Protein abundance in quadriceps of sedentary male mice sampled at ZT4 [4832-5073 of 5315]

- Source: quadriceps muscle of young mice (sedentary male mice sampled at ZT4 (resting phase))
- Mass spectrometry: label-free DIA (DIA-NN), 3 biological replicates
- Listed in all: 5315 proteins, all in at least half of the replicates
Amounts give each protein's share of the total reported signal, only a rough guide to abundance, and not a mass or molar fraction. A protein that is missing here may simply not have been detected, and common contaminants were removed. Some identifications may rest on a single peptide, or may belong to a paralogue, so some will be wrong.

Transmembrane protein 19 (Tmem19): 0.43 ppm, found in 2 of 3; Required for excision 1-B domain-containing protein (Rex1bd): 0.43 ppm; Integrin alpha-M (Itgam): 0.43 ppm; Ubiquitin carboxyl-terminal hydrolase 9Y (Usp9y): 0.43 ppm, found in 2 of 3; Unconventional myosin-Ie (Myo1e): 0.43 ppm; DENN domain-containing protein 1B (Dennd1b): 0.43 ppm, found in 2 of 3; Zinc finger RNA-binding protein (Zfr): 0.43 ppm; Egl nine homolog 1 (Egln1): 0.43 ppm; Pseudouridylate synthase RPUSD4, mitochondrial (Rpusd4): 0.43 ppm; Traf2 and NCK-interacting protein kinase (Tnik): 0.42 ppm, found in 2 of 3; G protein-coupled receptor, family C, group 5, member C (Gprc5c): 0.42 ppm; Immunoglobulin kappa chain variable 8-27 (Igkv8-27): 0.42 ppm, found in 2 of 3; Rho GTPase-activating protein 5 (Arhgap5): 0.41 ppm, found in 2 of 3; BTB/POZ domain-containing protein KCTD9 (Kctd9): 0.41 ppm; Dual specificity protein phosphatase 12 (Dusp12): 0.41 ppm, found in 2 of 3; mRNA (2'-O-methyladenosine-N(6)-)-methyltransferase (Pcif1): 0.41 ppm, found in 2 of 3.
F-box-like/WD repeat-containing protein TBL1XR1 (Tbl1xr1): 0.41 ppm; GTPase Era, mitochondrial (Eral1): 0.41 ppm; Protein EFR3 homolog A (Efr3a): 0.41 ppm, found in 2 of 3; Cleavage and polyadenylation specificity factor subunit 1 (Cpsf1): 0.41 ppm; Protein FAM151B (Fam151b): 0.4 ppm, found in 2 of 3; HCLS1-associated protein X-1 (Hax1): 0.4 ppm; GTP-binding protein 10 (Gtpbp10): 0.4 ppm, found in 2 of 3; Ephrin type-B receptor 4 (Ephb4): 0.4 ppm, found in 2 of 3; RNA-binding protein NOB1 (Nob1): 0.4 ppm; Exosome complex component 10 (Exosc10): 0.4 ppm, found in 2 of 3; Complement C1q subcomponent subunit C (C1qc): 0.4 ppm; Papillary Renal Cell carcinoma (Translocation-associated) (Prcc): 0.4 ppm, found in 2 of 3; Tetraspanin-9 (Tspan9): 0.39 ppm; Protein spinster homolog 1 (Spns1): 0.39 ppm; Sphingomyelin phosphodiesterase (Smpd1): 0.39 ppm; Caskin-2 (Caskin2): 0.39 ppm, found in 2 of 3.
Nurim (Nrm): 0.39 ppm; THO complex subunit 1 (Thoc1): 0.39 ppm, found in 2 of 3; Ubiquitin carboxyl-terminal hydrolase 8 (Usp8): 0.38 ppm; N-acetylmuramoyl-L-alanine amidase (Pglyrp2): 0.38 ppm; Follistatin-related protein 1 (Fstl1): 0.38 ppm, found in 2 of 3; Eosinophil cationic protein 2 (Ear2): 0.38 ppm, found in 2 of 3; Ribokinase (Rbks): 0.38 ppm; Retinoic acid receptor RXR-gamma (Rxrg): 0.38 ppm, found in 2 of 3; Alpha-taxilin (Txlna): 0.38 ppm; COMM domain-containing protein 8 (Commd8): 0.38 ppm; Sodium/calcium exchanger 3 (Slc8a3): 0.37 ppm; Segment polarity protein dishevelled homolog DVL-1 (Dvl1): 0.37 ppm; EKC/KEOPS complex subunit Lage3 (Lage3): 0.37 ppm; FACT complex subunit SPT16 (Supt16h): 0.37 ppm; TRAF-type zinc finger domain-containing protein 1 (Trafd1): 0.37 ppm, found in 2 of 3; Adenosine 3'-phospho 5'-phosphosulfate transporter 1 (Slc35b2): 0.37 ppm.
RNA binding protein, fox-1 homolog (C. elegans) 1 (Rbfox1): 0.37 ppm, found in 2 of 3; Nucleolar transcription factor 1 (Ubtf): 0.36 ppm, found in 2 of 3; Serine/threonine-protein kinase PRP4 homolog (Prp4k): 0.36 ppm, found in 2 of 3; NF-kappa-B inhibitor-interacting Ras-like protein 2 (Nkiras2): 0.36 ppm, found in 2 of 3; Sodium/calcium exchanger 1 (Slc8a1): 0.36 ppm, found in 2 of 3; Nuclear inhibitor of protein phosphatase 1 (Ppp1r8): 0.36 ppm; Mitogen-activated protein kinase kinase kinase 4 (Map3k4): 0.36 ppm, found in 2 of 3; Nuclear transcription factor, X-box binding-like 1 (Nfxl1): 0.36 ppm, found in 2 of 3; Transcriptional regulator ATRX (Atrx): 0.36 ppm, found in 2 of 3; Tetratricopeptide repeat protein 4 (Ttc4): 0.36 ppm; CREB-regulated transcription coactivator 1 (Crtc1): 0.36 ppm; Short-chain dehydrogenase/reductase 3 (Dhrs3): 0.35 ppm, found in 2 of 3; DnaJ homolog subfamily C member 9 (Dnajc9): 0.35 ppm, found in 2 of 3; Synaptojanin-1 (Synj1): 0.35 ppm, found in 2 of 3; Fibroblast growth factor 2 (Fgf2): 0.35 ppm; 6430571L13Rik protein (6430571L13Rik): 0.35 ppm.
Protein argonaute-3 (Ago3): 0.35 ppm, found in 2 of 3; RNA helicase (Ddx19b): 0.34 ppm; E3 ubiquitin-protein ligase Praja-2 (Pja2): 0.34 ppm, found in 2 of 3; Pseudouridylate synthase 1 homolog (Pus1): 0.34 ppm; Junctional adhesion molecule C (Jam3): 0.34 ppm; N-acyl-phosphatidylethanolamine-hydrolyzing phospholipase D (Napepld): 0.34 ppm; Protein CutA (Cuta): 0.34 ppm; Adaptin ear-binding coat-associated protein 2 (Necap2): 0.34 ppm; Phospholipid transfer protein C2CD2L (C2cd2l): 0.34 ppm; Syndetin (Vps50): 0.34 ppm; ADAMTS-like protein 4 (Adamtsl4): 0.34 ppm, found in 2 of 3; Pleckstrin homology domain-containing family A member 1 (Plekha1): 0.34 ppm, found in 2 of 3; Formin-like protein 3 (Fmnl3): 0.34 ppm, found in 2 of 3; Protein-serine O-palmitoleoyltransferase porcupine (Porcn): 0.33 ppm, found in 2 of 3; Phospholipid-transporting ATPase IF (Atp11b): 0.33 ppm, found in 2 of 3; Rab-like protein 6 (Rabl6): 0.33 ppm, found in 2 of 3.
Protein ELYS (Ahctf1): 0.33 ppm, found in 2 of 3; CCAAT/enhancer-binding protein beta (Cebpb): 0.33 ppm, found in 2 of 3; Phosphatidylinositol 3-kinase catalytic subunit type 3 (Pik3c3): 0.33 ppm; UDP-glucuronosyltransferase 1A7 (Ugt1a7): 0.33 ppm; H(+)/Cl(-) exchange transporter 7 (Clcn7): 0.33 ppm; Peroxisomal biogenesis factor 3 (Pex3): 0.33 ppm; Lysosomal acid lipase/cholesteryl ester hydrolase (Lipa): 0.33 ppm, found in 2 of 3; Liprin-beta-1 (Ppfibp1): 0.33 ppm; Volume-regulated anion channel subunit LRRC8C (Lrrc8c): 0.32 ppm; Olfactory receptor (Or4k49): 0.32 ppm; WD repeat-containing protein 43 (Wdr43): 0.32 ppm, found in 2 of 3; Muscleblind-like 2 isoform 3 (Mbnl2): 0.32 ppm; Guanine nucleotide exchange protein SMCR8 (Smcr8): 0.32 ppm; Golgin subfamily A member 7 (Golga7): 0.31 ppm, found in 2 of 3; Ankyrin repeat domain-containing protein 13A (Ankrd13a): 0.31 ppm; C-type lectin domain family 2 member D (Clec2d): 0.31 ppm.
Kinesin-like protein KIF21A (Kif21a): 0.31 ppm, found in 2 of 3; AFG2-interacting ribosome maturation factor (Airim): 0.31 ppm, found in 2 of 3; Probable RNA polymerase II nuclear localization protein SLC7A6OS (Slc7a6os): 0.31 ppm; BLOC-1-related complex subunit 8 (Borcs8): 0.31 ppm; Ubiquitin-related modifier 1 (Urm1): 0.31 ppm, found in 2 of 3; Alpha-N-acetylglucosaminidase (Naglu): 0.3 ppm; Biogenesis of lysosome-related organelles complex 1 subunit 1 (Bloc1s1): 0.3 ppm; Endothelin-converting enzyme 1 (Ece1): 0.3 ppm; Elastin (Eln): 0.3 ppm, found in 2 of 3; Guided entry of tail-anchored proteins factor 1 (Get1): 0.3 ppm; Guanylate cyclase soluble subunit alpha-2 (Gucy1a2): 0.3 ppm, found in 2 of 3; Protein phosphatase 1 regulatory subunit 3C (Ppp1r3c): 0.3 ppm; Serine/threonine-protein phosphatase 2B catalytic subunit gamma isoform (Ppp3cc): 0.3 ppm; Hyccin (Hycc1): 0.3 ppm; ADP-ribosylation factor-binding protein GGA2 (Gga2): 0.3 ppm, found in 2 of 3; Semaphorin-7A (Sema7a): 0.3 ppm, found in 2 of 3.
Junctional adhesion molecule A (F11r): 0.3 ppm, found in 2 of 3; tRNA-dihydrouridine(20) synthase [NAD(P)+]-like (Dus2): 0.29 ppm, found in 2 of 3; GDP-mannose 4,6 dehydratase (Gmds): 0.29 ppm; Ig heavy chain V region MOPC 47A (P01786): 0.29 ppm; Peptidyl-prolyl cis-trans isomerase FKBP10 (Fkbp10): 0.29 ppm, found in 2 of 3; Telomerase protein component 1 (Tep1): 0.29 ppm, found in 2 of 3; Mechanosensitive cation channel TMEM63A (Tmem63a): 0.29 ppm; E3 ubiquitin-protein ligase ZNF598 (Znf598): 0.28 ppm; Sodium/hydrogen exchanger 2 (Slc9a2): 0.28 ppm, found in 2 of 3; Sphingosine-1-phosphate phosphatase 1 (Sgpp1): 0.28 ppm; Exostosin-like 1 (Extl1): 0.28 ppm, found in 2 of 3; CD209 antigen-like protein D (Cd209d): 0.28 ppm, found in 2 of 3; A-kinase anchor protein 13 (Akap13): 0.28 ppm, found in 2 of 3; AN1-type zinc finger protein 6 (Zfand6): 0.28 ppm; Pyroglutamyl-peptidase 1 (Pgpep1): 0.28 ppm, found in 2 of 3; Bis(monoacylglycero)phosphate synthase CLN5 (Cln5): 0.27 ppm.
GRB10-interacting GYF protein 1 (Gigyf1): 0.27 ppm, found in 2 of 3; Sorting nexin-15 (Snx15): 0.27 ppm, found in 2 of 3; Tetraspanin-15 (Tspan15): 0.27 ppm; 14-3-3 protein (Gm7977): 0.27 ppm, found in 2 of 3; Disco-interacting protein 2 homolog B (Dip2b): 0.27 ppm, found in 2 of 3; PIH1 domain-containing protein 1 (Pih1d1): 0.27 ppm, found in 2 of 3; CD82 antigen (Cd82): 0.27 ppm; EGF-containing fibulin-like extracellular matrix protein 2 (Efemp2): 0.27 ppm, found in 2 of 3; Syntaxin-2 (Stx2): 0.26 ppm, found in 2 of 3; Cytochrome b5 reductase 4 (Cyb5r4): 0.26 ppm, found in 2 of 3; Palmitoyltransferase ZDHHC5 (Zdhhc5): 0.26 ppm; Probable ATP-dependent RNA helicase DDX28 (Ddx28): 0.26 ppm, found in 2 of 3; U4/U6 small nuclear ribonucleoprotein Prp3 (Prpf3): 0.26 ppm, found in 2 of 3; Claudin domain-containing protein 1 (Cldnd1): 0.26 ppm, found in 2 of 3; Polyadenylate-binding protein-interacting protein 2 (Paip2): 0.26 ppm, found in 2 of 3; RCC1 and BTB domain-containing protein 2 (Rcbtb2): 0.26 ppm, found in 2 of 3.
Trinucleotide repeat-containing gene 6B protein (Tnrc6b): 0.26 ppm; Nicotinamide/nicotinic acid mononucleotide adenylyltransferase 1 (Nmnat1): 0.26 ppm; Uncharacterized protein C15orf61 homolog (Q0VG49): 0.26 ppm, found in 2 of 3; Protein sel-1 homolog 1 (Sel1l): 0.25 ppm; RNA-binding protein 12 (Rbm12): 0.25 ppm, found in 2 of 3; Protocadherin 1 (Pcdh1): 0.25 ppm, found in 2 of 3; Beta-galactosidase (Glb1): 0.25 ppm; Proto-oncogene c-Rel (Rel): 0.25 ppm; Lanosterol 14-alpha demethylase (Cyp51a1): 0.25 ppm, found in 2 of 3; Securin (Pttg1): 0.25 ppm, found in 2 of 3; Negative elongation factor B (Nelfb): 0.25 ppm; Mitogen-activated protein kinase kinase kinase 7 (Map3k7): 0.24 ppm, found in 2 of 3; Tropomodulin-2 (Tmod2): 0.24 ppm, found in 2 of 3; Nuclear factor NF-kappa-B p100 subunit (Nfkb2): 0.24 ppm, found in 2 of 3; F-box/LRR-repeat protein 4 (Fbxl4): 0.24 ppm; ORM1-like protein 1 (Ormdl1): 0.24 ppm, found in 2 of 3.
72 kDa type IV collagenase (Mmp2): 0.24 ppm, found in 2 of 3; Golgi-associated plant pathogenesis-related protein 1 (Glipr2): 0.24 ppm; E3 ubiquitin-protein ligase TRIM47 (Trim47): 0.24 ppm; Tetraspanin-7 (Tspan7): 0.24 ppm; Exosome complex component MTR3 (Exosc6): 0.24 ppm, found in 2 of 3; MAP3K7 C-terminal-like protein (Map3k7cl): 0.24 ppm, found in 2 of 3; Epididymis-specific alpha-mannosidase (Man2b2): 0.24 ppm, found in 2 of 3; Patatin-like phospholipase domain-containing protein 6 (Pnpla6): 0.24 ppm, found in 2 of 3; Dysbindin domain-containing protein 2 (Dbndd2): 0.24 ppm, found in 2 of 3; Kelch domain-containing protein 10 (Klhdc10): 0.24 ppm, found in 2 of 3; Tight junction-associated protein 1 (Tjap1): 0.24 ppm; Delta(14)-sterol reductase TM7SF2 (Tm7sf2): 0.24 ppm; Poly(ADP-ribose) glycohydrolase (Parg): 0.24 ppm; Antiviral innate immune response receptor RIG-I (Rigi): 0.24 ppm, found in 2 of 3; Protein ILRUN (Ilrun): 0.24 ppm, found in 2 of 3; AN1-type zinc finger protein 2B (Zfand2b): 0.24 ppm, found in 2 of 3.
Kinesin-like protein KIF16B (Kif16b): 0.23 ppm; Protein Dok-7 (Dok7): 0.23 ppm, found in 2 of 3; FGGY carbohydrate kinase domain-containing protein (Fggy): 0.23 ppm, found in 2 of 3; Platelet-activating factor acetylhydrolase IB subunit alpha1 (Pafah1b3): 0.23 ppm; Cytosolic iron-sulfur assembly component 2B (Ciao2b): 0.23 ppm; Serine/threonine-protein kinase ULK1 (Ulk1): 0.23 ppm; Ubiquitin carboxyl-terminal hydrolase 39 (Usp39): 0.22 ppm; Transmembrane protein 106B (Tmem106b): 0.22 ppm; Polypyrimidine tract-binding protein 3 (Ptbp3): 0.22 ppm; GRIP and coiled-coil domain-containing protein 2 (Gcc2): 0.22 ppm, found in 2 of 3; Sphingolipid delta(4)-desaturase DES1 (Degs1): 0.22 ppm; Syntaxin-binding protein 5 (Stxbp5): 0.22 ppm; Tryptase beta-2 (Tpsb2): 0.22 ppm; tRNA-splicing endonuclease subunit SEN15 (Tsen15): 0.22 ppm; La ribonucleoprotein 1B (Larp1b): 0.22 ppm; Rho guanine nucleotide exchange factor 11 (Arhgef11): 0.22 ppm.
Cleavage stimulation factor subunit 2 (Cstf2): 0.22 ppm, found in 2 of 3; TBC1 domain family member 5 (Tbc1d5): 0.22 ppm; Cytosolic Fe-S cluster assembly factor NUBP1 (Nubp1): 0.21 ppm; Symplekin (Sympk): 0.21 ppm; Prolyl 4-hydroxylase subunit alpha-2 (P4ha2): 0.21 ppm; Raftlin (Rftn1): 0.21 ppm; Protein argonaute-1 (Ago1): 0.21 ppm, found in 2 of 3; E3 ubiquitin-protein ligase RNF185 (Rnf185): 0.21 ppm; Protein phosphatase 1J (Ppm1j): 0.21 ppm; Lethal(2) giant larvae protein homolog 1 (Llgl1): 0.21 ppm; Protein DOP1B (Dop1b): 0.21 ppm; Polyphosphoinositide phosphatase (Fig4): 0.21 ppm; Myc target protein 1 (Myct1): 0.21 ppm; Immunoglobulin heavy variable 4-1 (Ighv4-1): 0.21 ppm; SWI/SNF-related matrix-associated actin-dependent regulator of chromatin subfamily E member 1 (Smarce1): 0.21 ppm; Serine/threonine-protein kinase VRK2 (Vrk2): 0.21 ppm, found in 2 of 3.
Protein LSM14 homolog A (Lsm14a): 0.21 ppm; mRNA turnover protein 4 homolog (Mrto4): 0.2 ppm; 5-taurinomethyluridine-[tRNA] synthase subunit GTPB3, mitochondrial (Gtpbp3): 0.2 ppm; MCG1034862 (Pigbos1): 0.2 ppm, found in 2 of 3; Protein FAN (Nsmaf): 0.2 ppm; Friend virus susceptibility protein 1 (Fv1): 0.2 ppm; Ribosomal biogenesis protein LAS1L (Las1l): 0.2 ppm; Ribonuclease P protein subunit p30 (Rpp30): 0.2 ppm, found in 2 of 3; Serine palmitoyltransferase 2 (Sptlc2): 0.2 ppm, found in 2 of 3; Tyrosine-protein kinase ABL2 (Abl2): 0.2 ppm; Nonsense-mediated mRNA decay factor SMG8 (Smg8): 0.2 ppm, found in 2 of 3; Amyloid-beta A4 precursor protein-binding family A member 3 (Apba3): 0.2 ppm; Aldehyde dehydrogenase family 3 member B2 (Aldh3b2): 0.2 ppm, found in 2 of 3; E3 ubiquitin-protein ligase SH3RF2 (Sh3rf2): 0.2 ppm; Interferon-related developmental regulator 1 (Ifrd1): 0.19 ppm; Bifunctional 3'-phosphoadenosine 5'-phosphosulfate synthase 2 (Papss2): 0.19 ppm.
F-box/LRR-repeat protein 20 (Fbxl20): 0.19 ppm; Upstream-binding protein 1 (Ubp1): 0.19 ppm, found in 2 of 3; Solute carrier family 25 member 36 (Slc25a36): 0.19 ppm; Receptor-type tyrosine-protein phosphatase alpha (Ptpra): 0.19 ppm, found in 2 of 3; Transmembrane protein 100 (Tmem100): 0.19 ppm; Ubiquitin carboxyl-terminal hydrolase CYLD (Cyld): 0.19 ppm, found in 2 of 3; Elongator complex protein 5 (Elp5): 0.19 ppm, found in 2 of 3; ATP-binding cassette sub-family A member 7 (Abca7): 0.18 ppm, found in 2 of 3; Ribosome quality control complex subunit TCF25 (Tcf25): 0.18 ppm, found in 2 of 3; Immunoglobulin kappa chain variable 8-24 (Igkv8-24): 0.18 ppm, found in 2 of 3; Splicing regulator ARVCF (Arvcf): 0.18 ppm, found in 2 of 3; WD repeat-containing protein 7 (Wdr7): 0.18 ppm, found in 2 of 3; SAGA-associated factor 29 (Sgf29): 0.18 ppm, found in 2 of 3; Mannan-binding lectin serine protease 2 (Masp2): 0.18 ppm, found in 2 of 3; Inositol polyphosphate 5-phosphatase K (Inpp5k): 0.17 ppm, found in 2 of 3; Major facilitator superfamily domain-containing protein 10 (Mfsd10): 0.17 ppm.
T-complex protein 11-like protein 1 (Tcp11l1): 0.17 ppm, found in 2 of 3; A-kinase anchor protein 6 (Akap6): 0.17 ppm.